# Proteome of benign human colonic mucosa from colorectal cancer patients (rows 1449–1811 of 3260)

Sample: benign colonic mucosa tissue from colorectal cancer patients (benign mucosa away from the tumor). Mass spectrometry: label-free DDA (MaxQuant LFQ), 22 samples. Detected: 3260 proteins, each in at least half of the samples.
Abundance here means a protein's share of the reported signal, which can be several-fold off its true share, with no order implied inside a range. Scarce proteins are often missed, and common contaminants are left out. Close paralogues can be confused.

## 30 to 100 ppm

| Gene name | Protein |
| --- | --- |
| A2J1M8 | Rheumatoid factor RF-IP12 |
| ABCF1 | ATP-binding cassette sub-family F member 1 |
| ABI1 | Abl interactor 1 |
| ACAD9 | Complex I assembly factor ACAD9, mitochondrial |
| ACOT13 | Acyl-coenzyme A thioesterase 13 |
| ACOT7 | Cytosolic acyl coenzyme A thioester hydrolase |
| ACSF3 | Malonate--CoA ligase ACSF3, mitochondrial |
| ACSS1 | Acetyl-coenzyme A synthetase 2-like, mitochondrial |
| ACTL6A | Actin-like protein 6A |
| ACTR1A | Alpha-centractin |
| ACY1 | Aminoacylase-1 |
| ADAM10 | Disintegrin and metalloproteinase domain-containing protein 10 |
| ADGRE5 | Adhesion G protein-coupled receptor E5 |
| ADSL | Adenylosuccinate lyase |
| AGK | Acylglycerol kinase, mitochondrial |
| AGPS | Alkyldihydroxyacetonephosphate synthase, peroxisomal |
| AIMP2 | Aminoacyl tRNA synthase complex-interacting multifunctional protein 2 |
| ALDH16A1 | Aldehyde dehydrogenase family 16 member A1 |
| ALDH5A1 | Succinate-semialdehyde dehydrogenase, mitochondrial |
| ALYREF | THO complex subunit 4 |
| ANK3 | Ankyrin-3 |
| ANKFY1 | Rabankyrin-5 |
| AP1M2 | AP-1 complex subunit mu-2 |
| APOC3 | Apolipoprotein C-III |
| APOE | Apolipoprotein E |
| APPL2 | DCC-interacting protein 13-beta |
| ARHGAP17 | Rho GTPase-activating protein 17 |
| ARPC1A | Actin-related protein 2/3 complex subunit 1A |
| ARPC1B | Actin-related protein 2/3 complex subunit 1B |
| ARPC5 | Actin-related protein 2/3 complex subunit 5 |
| ARPC5L | Actin-related protein 2/3 complex subunit 5-like protein |
| ASPH | Aspartyl/asparaginyl beta-hydroxylase |
| ATP2B1 | Plasma membrane calcium-transporting ATPase 1 |
| ATP2B4 | Plasma membrane calcium-transporting ATPase 4 |
| ATP5IF1 | ATPase inhibitor, mitochondrial |
| ATP8 | ATP synthase protein 8 |
| ATP8B1 | Phospholipid-transporting ATPase IC |
| B7Z8Y3 | Double-stranded RNA-specific adenosine deaminase |
| BAG1 | BAG family molecular chaperone regulator 1 |
| BCKDHA | 2-oxoisovalerate dehydrogenase subunit alpha, mitochondrial |
| BCKDHB | 2-oxoisovalerate dehydrogenase subunit beta, mitochondrial |
| BCLAF1 | Bcl-2-associated transcription factor 1 |
| BIN1 | Myc box-dependent-interacting protein 1 |
| BLVRA | Biliverdin reductase A |
| BROX | BRO1 domain-containing protein BROX |
| BZW1 | eIF5-mimic protein 2 |
| C1QB | Complement C1q subcomponent subunit B |
| C1R | Complement C1r subcomponent |
| CA12 | Carbonic anhydrase 12 |
| CA4 | Carbonic anhydrase 4 |
| CAB39 | Calcium-binding protein 39 |
| CACYBP | Calcyclin-binding protein |
| CALB2 | Calretinin |
| CARMIL1 | F-actin-uncapping protein LRRC16A |
| CARS1 | Cysteine--tRNA ligase, cytoplasmic |
| CASP7 | Caspase-7 |
| CAVIN2 | Caveolae-associated protein 2 |
| CAVIN3 | Caveolae-associated protein 3 |
| CBR3 | Carbonyl reductase [NADPH] 3 |
| CCDC47 | PAT complex subunit CCDC47 |
| CD14 | Monocyte differentiation antigen CD14 |
| CD59 | CD59 glycoprotein |
| CD99 | CD99 antigen |
| CEACAM1 | Cell adhesion molecule CEACAM1 |
| CEACAM7 | Cell adhesion molecule CEACAM7 |
| CHCHD2/CHCHD2P9 | Coiled-coil-helix-coiled-coil-helix domain-containing protein 2 |
| CHD4 | Chromodomain-helicase-DNA-binding protein 4 |
| CHMP5 | Charged multivesicular body protein 5 |
| CIRBP | Cold-inducible RNA-binding protein |
| CISD1 | CDGSH iron-sulfur domain-containing protein 1 |
| CNPY2 | Canopy FGF signaling regulator 2 |
| COASY | Bifunctional coenzyme A synthase |
| COL15A1 | Collagen alpha-1(XV) chain |
| COL4A1 | Collagen alpha-1(IV) chain |
| COPS2 | COP9 signalosome complex subunit 2 |
| COPS4 | COP9 signalosome complex subunit 4 |
| COQ5 | 2-methoxy-6-polyprenyl-1,4-benzoquinol methylase, mitochondrial |
| COQ6 | Ubiquinone biosynthesis monooxygenase COQ6, mitochondrial |
| CPVL | Probable serine carboxypeptidase CPVL |
| CSNK2A1 | Casein kinase II subunit alpha |
| CSNK2B | Casein kinase II subunit beta |
| CSRP2 | Cysteine and glycine-rich protein 2 |
| CTBP1 | C-terminal-binding protein 1 |
| CYB5R1 | NADH-cytochrome b5 reductase 1 |
| CYBB | NADPH oxidase 2 |
| CYRIB | CYFIP-related Rac1 interactor B |
| DDX19A | ATP-dependent RNA helicase DDX19A |
| DDX46 | Probable ATP-dependent RNA helicase DDX46 |
| DGLUCY | D-glutamate cyclase, mitochondrial |
| DLG1 | Disks large homolog 1 |
| DNAJC8 | DnaJ homolog subfamily C member 8 |
| DPP7 | Dipeptidyl peptidase 2 |
| DYNLT1 | Dynein light chain Tctex-type 1 |
| ECHDC1 | Ethylmalonyl-CoA decarboxylase |
| EIF3D | Eukaryotic translation initiation factor 3 subunit D |
| EIF3G | Eukaryotic translation initiation factor 3 subunit G |
| EIF3K | Eukaryotic translation initiation factor 3 subunit K |
| EIF4G2 | Eukaryotic translation initiation factor 4 gamma 2 |
| EIF5 | Eukaryotic translation initiation factor 5 |
| EIF5B | Eukaryotic translation initiation factor 5B |
| ELOC | Elongin-C |
| EMC1 | ER membrane protein complex subunit 1 |
| ENDOD1 | Endonuclease domain-containing 1 protein |
| ENTPD1 | Ectonucleoside triphosphate diphosphohydrolase 1 |
| EPS8L2 | Epidermal growth factor receptor kinase substrate 8-like protein 2 |
| EPS8L3 | Epidermal growth factor receptor kinase substrate 8-like protein 3 |
| ERLIN1 | Erlin-1 |
| ERMP1 | Endoplasmic reticulum metallopeptidase 1 |
| EWSR1 | RNA-binding protein EWS |
| F11R | Junctional adhesion molecule A |
| FABP2 | Fatty acid-binding protein, intestinal |
| FABP4 | Fatty acid-binding protein, adipocyte |
| FAF2 | FAS-associated factor 2 |
| FAM114A1 | Protein NOXP20 |
| FBLIM1 | Filamin-binding LIM protein 1 |
| FDXR | NADPH:adrenodoxin oxidoreductase, mitochondrial |
| FMC1/LUC7L2 | Protein FMC1 homolog |
| G3BP2 | Ras GTPase-activating protein-binding protein 2 |
| GAK | Cyclin-G-associated kinase |
| GALNT3 | Polypeptide N-acetylgalactosaminyltransferase 3 |
| GBE1 | 1,4-alpha-glucan-branching enzyme |
| GBF1 | Golgi-specific brefeldin A-resistance guanine nucleotide exchange factor 1 |
| GFM1 | Elongation factor G, mitochondrial |
| GGCT | Gamma-glutamylcyclotransferase |
| GLIPR2 | Golgi-associated plant pathogenesis-related protein 1 |
| GLTP | Glycolipid transfer protein |
| GM2A | Ganglioside GM2 activator |
| GMPPA | Mannose-1-phosphate guanylyltransferase regulatory subunit alpha |
| GNA13 | Guanine nucleotide-binding protein subunit alpha-13 |
| GNAI3 | Guanine nucleotide-binding protein G(i) subunit alpha-3 |
| GNE | Bifunctional UDP-N-acetylglucosamine 2-epimerase/N-acetylmannosamine kinase |
| GOLIM4 | Golgi integral membrane protein 4 |
| GPX3 | Glutathione peroxidase 3 |
| GRPEL1 | GrpE protein homolog 1, mitochondrial |
| GSDMB | Gasdermin-B |
| GSDMD | Gasdermin-D |
| GSTM1 | Glutathione S-transferase Mu 1 |
| GUSB | Beta-glucuronidase |
| H0YIV9 | Glutamyl-tRNA(Gln) amidotransferase subunit C, mitochondrial |
| H1-3 | Histone H1.3 |
| H3BN98 | 40S ribosomal protein S15a |
| HAAO | 3-hydroxyanthranilate 3,4-dioxygenase |
| HAGH | Hydroxyacylglutathione hydrolase, mitochondrial |
| HDHD2 | Haloacid dehalogenase-like hydrolase domain-containing protein 2 |
| HDHD5 | Haloacid dehalogenase-like hydrolase domain-containing 5 |
| HEBP1 | Heme-binding protein 1 |
| HIGD2A | HIG1 domain family member 2A, mitochondrial |
| HLA-A | HLA class I histocompatibility antigen, A alpha chain |
| HNRNPDL | Heterogeneous nuclear ribonucleoprotein D-like |
| HNRNPH3 | Heterogeneous nuclear ribonucleoprotein H3 |
| HSD17B2 | 17-beta-hydroxysteroid dehydrogenase type 2 |
| IAH1 | Isoamyl acetate-hydrolyzing esterase 1 homolog |
| IDE | Insulin-degrading enzyme |
| IDH3G | Isocitrate dehydrogenase [NAD] subunit gamma, mitochondrial |
| IGFBP2 | Insulin-like growth factor-binding protein 2 |
| IPO9 | Importin-9 |
| ISOC1 | Isochorismatase domain-containing protein 1 |
| IST1 | IST1 homolog |
| ITGA1 | Integrin alpha-1 |
| ITGAV | Integrin alpha-V |
| ITPA | Inosine triphosphate pyrophosphatase |
| JPT1 | Jupiter microtubule associated homolog 1 |
| KGD4 | Alpha-ketoglutarate dehydrogenase component 4 |
| KPNA6 | Importin subunit alpha-7 |
| LACTB | Serine beta-lactamase-like protein LACTB, mitochondrial |
| LANCL1 | Glutathione S-transferase LANCL1 |
| LDHD | Probable D-lactate dehydrogenase, mitochondrial |
| LIMS1 | LIM and senescent cell antigen-like-containing domain protein 1 |
| LIN7C | Protein lin-7 homolog C |
| LOC400499 | Vitellogenin domain-containing protein |
| LRRFIP1 | Leucine-rich repeat flightless-interacting protein 1 |
| LSM2 | U6 snRNA-associated Sm-like protein LSm2 |
| LSM3 | U6 snRNA-associated Sm-like protein LSm3 |
| LSS | Lanosterol synthase |
| LTB4DH |  |
| LTBP4 | Latent-transforming growth factor beta-binding protein 4 |
| LTF | Lactotransferrin |
| LXN | Latexin |
| MAN2A1 | Alpha-mannosidase |
| MAP1S | Microtubule-associated protein 1S |
| MAVS | Mitochondrial antiviral-signaling protein |
| MCAM | Cell surface glycoprotein MUC18 |
| MCTS1 | Malignant T-cell-amplified sequence 1 |
| MESD | LRP chaperone MESD |
| MGLL | Monoglyceride lipase |
| MRI1 | Methylthioribose-1-phosphate isomerase |
| MRPL37 | Large ribosomal subunit protein mL37 |
| MRPS31 | Small ribosomal subunit protein mS31 |
| MT2A | Metallothionein-2 |
| MUC13 | Mucin-13 |
| MYH10 | Myosin-10 |
| MYL3 | Myosin light chain 3 |
| MYO18A | Unconventional myosin-XVIIIa |
| MYO1E | Unconventional myosin-Ie |
| MYO5B | Unconventional myosin-Vb |
| NAA10 | N-alpha-acetyltransferase 10 |
| NAGA | Alpha-N-acetylgalactosaminidase |
| NASP | Nuclear autoantigenic sperm protein |
| ND4 | NADH-ubiquinone oxidoreductase chain 4 |
| NDUFA7 | NADH dehydrogenase [ubiquinone] 1 alpha subcomplex subunit 7 |
| NDUFB1 | NADH dehydrogenase [ubiquinone] 1 beta subcomplex subunit 1 |
| NDUFB5 | NADH dehydrogenase [ubiquinone] 1 beta subcomplex subunit 5, mitochondrial |
| NDUFB6 | NADH dehydrogenase [ubiquinone] 1 beta subcomplex subunit 6 |
| NDUFB8 | NADH dehydrogenase [ubiquinone] 1 beta subcomplex subunit 8, mitochondrial |
| NDUFS5 | NADH dehydrogenase [ubiquinone] iron-sulfur protein 5 |
| NES | Nestin |
| NPLOC4 | Nuclear protein localization protein 4 homolog |
| NUP133 | Nuclear pore complex protein Nup133 |
| PAPSS1 | Bifunctional 3'-phosphoadenosine 5'-phosphosulfate synthase 1 |
| PARVA | Alpha-parvin |
| PBDC1 | Protein PBDC1 |
| PC | Pyruvate carboxylase, mitochondrial |
| PDCD10 | Programmed cell death protein 10 |
| PDE12 | 2',5'-phosphodiesterase 12 |
| PEF1 | Peflin |
| PFAS | Phosphoribosylformylglycinamidine synthase |
| PFKFB2 | 6-phosphofructo-2-kinase/fructose-2,6-bisphosphatase 2 |
| PFKM | ATP-dependent 6-phosphofructokinase, muscle type |
| PGM3 | Phosphoacetylglucosamine mutase |
| PGRMC2 | Membrane-associated progesterone receptor component 2 |
| PHGDH | D-3-phosphoglycerate dehydrogenase |
| PITPNB | Phosphatidylinositol transfer protein beta isoform |
| PLBD1 | Phospholipase B-like 1 |
| PLP2 | Proteolipid protein 2 |
| PLPBP | Pyridoxal phosphate homeostasis protein |
| PLXNB2 | Plexin-B2 |
| PMPCB | Mitochondrial-processing peptidase subunit beta |
| PNPO | Pyridoxine-5'-phosphate oxidase |
| PNPT1 | Polyribonucleotide nucleotidyltransferase 1, mitochondrial |
| PON2 | Serum paraoxonase/arylesterase 2 |
| PPP2R2A | Serine/threonine-protein phosphatase 2A 55 kDa regulatory subunit B alpha isoform |
| PPP2R5D | Serine/threonine-protein phosphatase 2A 56 kDa regulatory subunit delta isoform |
| PPT1 | Palmitoyl-protein thioesterase 1 |
| PRG3 | Proteoglycan 3 |
| PRKAA1 | 5'-AMP-activated protein kinase catalytic subunit alpha-1 |
| PRKAB1 | 5'-AMP-activated protein kinase subunit beta-1 |
| PRKAG1 | 5'-AMP-activated protein kinase subunit gamma-1 |
| PRKAR2B | cAMP-dependent protein kinase type II-beta regulatory subunit |
| PRMT5 | Protein arginine N-methyltransferase 5 |
| PRRC1 | Protein PRRC1 |
| PSMB9 | Proteasome subunit beta type-9 |
| PSMD4 | 26S proteasome non-ATPase regulatory subunit 4 |
| PSMD8 | 26S proteasome non-ATPase regulatory subunit 8 |
| PTCD3 | Small ribosomal subunit protein mS39 |
| PTRHD1 | Putative peptidyl-tRNA hydrolase PTRHD1 |
| PXN | Paxillin |
| Q5D1D5 | Guanylate binding protein 1 |
| Q86U75 |  |
| Q9UL83 | Myosin-reactive immunoglobulin light chain variable region |
| RAB21 | Ras-related protein Rab-21 |
| RAB27A | Ras-related protein Rab-27A |
| RAC2 | Ras-related C3 botulinum toxin substrate 2 |
| RAD23A | UV excision repair protein RAD23 homolog A |
| RANBP1 | Ran-specific GTPase-activating protein |
| RANBP2 | E3 SUMO-protein ligase RanBP2 |
| RAP1A | Ras-related protein Rap-1A |
| RBM25 | RNA-binding protein 25 |
| RBP4 | Retinol-binding protein 4 |
| RCC1 | Regulator of chromosome condensation |
| REEP5 | Receptor expression-enhancing protein 5 |
| RETSAT | All-trans-retinol 13,14-reductase |
| RHOG | Rho-related GTP-binding protein RhoG |
| RPA1 | Replication protein A 70 kDa DNA-binding subunit |
| RPA3 | Replication protein A 14 kDa subunit |
| RPE | Ribulose-phosphate 3-epimerase |
| RPL28 | Large ribosomal subunit protein eL28 |
| RPL29 | Large ribosomal subunit protein eL29 |
| RPL38 | Large ribosomal subunit protein eL38 |
| RPRD1B | Regulation of nuclear pre-mRNA domain-containing protein 1B |
| RPS23 | Small ribosomal subunit protein uS12 |
| RPS26/RPS26P11 | Small ribosomal subunit protein eS26 |
| RPS6KA3 | Ribosomal protein S6 kinase alpha-3 |
| RRAS | Ras-related protein R-Ras |
| S100A11 | Protein S100-A11 |
| S100A13 | Protein S100-A13 |
| S100A14 | Protein S100-A14 |
| S100A8 | Protein S100-A8 |
| SACM1L | Phosphatidylinositol-3-phosphatase SAC1 |
| SAFB | Scaffold attachment factor B1 |
| SAMM50 | Sorting and assembly machinery component 50 homolog |
| SAR1A | Small COPII coat GTPase SAR1A |
| SARNP | SAP domain-containing ribonucleoprotein |
| SBDS | Ribosome maturation protein SBDS |
| SCGN | Secretagogin |
| SCO1 | Protein SCO1 homolog, mitochondrial |
| SEC11C | Signal peptidase complex catalytic subunit SEC11C |
| SEC16A | Protein transport protein Sec16A |
| SEC24D | Protein transport protein Sec24D |
| SEC61B | Protein transport protein Sec61 subunit beta |
| SEPHS1 | Selenide, water dikinase 1 |
| SERPINB9 | Serpin B9 |
| SFXN3 | Sideroflexin-3 |
| SH3BP1/BARGIN | SH3 domain-binding protein 1 |
| SH3GLB2 | Endophilin-B2 |
| SLC44A1 | Choline transporter-like protein 1 |
| SMARCC2 | SWI/SNF complex subunit SMARCC2 |
| SMC3 | Structural maintenance of chromosomes protein 3 |
| SMPD4 | Sphingomyelin phosphodiesterase 4 |
| SMTN | Smoothelin |
| SNRNP40 | U5 small nuclear ribonucleoprotein 40 kDa protein |
| SNRPN | Small nuclear ribonucleoprotein-associated protein N |
| SNTB2 | Beta-2-syntrophin |
| SNX1 | Sorting nexin-1 |
| SNX3 | Sorting nexin-3 |
| SNX5 | Sorting nexin-5 |
| SNX6 | Sorting nexin-6 |
| SNX9 | Sorting nexin-9 |
| SORBS2 | Sorbin and SH3 domain-containing protein 2 |
| SPON1 | Spondin-1 |
| SPRYD4 | SPRY domain-containing protein 4 |
| SRP54 | Signal recognition particle subunit SRP54 |
| SRP68 | Signal recognition particle subunit SRP68 |
| SRP9 | Signal recognition particle 9 kDa protein |
| SRPRB | Signal recognition particle receptor subunit beta |
| SRRM2 | Serine/arginine repetitive matrix protein 2 |
| SRRT | Serrate RNA effector molecule homolog |
| SRSF10 | Serine/arginine-rich splicing factor 10 |
| SSR1 | Translocon-associated protein subunit alpha |
| SSR4 | Translocon-associated protein subunit delta |
| SSRP1 | FACT complex subunit SSRP1 |
| ST6GALNAC1 | Alpha-N-acetylgalactosaminide alpha-2,6-sialyltransferase 1 |
| STXBP2 | Syntaxin-binding protein 2 |
| SUMF2 | Inactive C-alpha-formylglycine-generating enzyme 2 |
| SURF4 | Surfeit locus protein 4 |
| SYAP1 | Synapse-associated protein 1 |
| SYNPO2 | Synaptopodin-2 |
| TACO1 | Translational activator of cytochrome c oxidase 1 |
| TAP1 | Antigen peptide transporter 1 |
| TAX1BP3 | Tax1-binding protein 3 |
| TBCB | Tubulin-folding cofactor B |
| TBRG4 | FAST kinase domain-containing protein 4 |
| THBS1 |  |
| THY1 | Thy-1 membrane glycoprotein |
| TICAM2/TMED7 | TIR domain-containing adapter molecule 2 |
| TIMM44 | Mitochondrial import inner membrane translocase subunit TIM44 |
| TIPRL | TIP41-like protein |
| TMX1 | Thioredoxin-related transmembrane protein 1 |
| TOMM20 | Mitochondrial import receptor subunit TOM20 homolog |
| TOMM40 | Mitochondrial import receptor subunit TOM40 homolog |
| TOP2B | DNA topoisomerase 2-beta |
| TPMT | Thiopurine S-methyltransferase |
| TPT1 | Translationally-controlled tumor protein |
| TSFM | Elongation factor Ts, mitochondrial |
| TSN | Translin |
| TSNAX | Translin-associated protein X |
| TSPAN14 | Tetraspanin-14 |
| TWF1 | Twinfilin-1 |
| TXNRD2 | thioredoxin-disulfide reductase (NADPH) |
| U2AF1 | Splicing factor U2AF 35 kDa subunit |
| UAP1 | UDP-N-acetylhexosamine pyrophosphorylase |
| UBA3 | NEDD8-activating enzyme E1 catalytic subunit |
| UCHL1 | Ubiquitin carboxyl-terminal hydrolase isozyme L1 |
| UFM1 | Ubiquitin-fold modifier 1 |
| UMPS | Uridine 5'-monophosphate synthase |
| UQCRQ | Cytochrome b-c1 complex subunit 8 |
| VCAN | Versican core protein |
| VIP | VIP peptides |
| VPS13C | Intermembrane lipid transfer protein VPS13C |
| VTA1 | Vacuolar protein sorting-associated protein VTA1 homolog |
| WASF2 | Actin-binding protein WASF2 |
| WDR77 | Methylosome protein WDR77 |
| ZC3HAV1 | Zinc finger CCCH-type antiviral protein 1 |
| ZMPSTE24 | CAAX prenyl protease 1 homolog |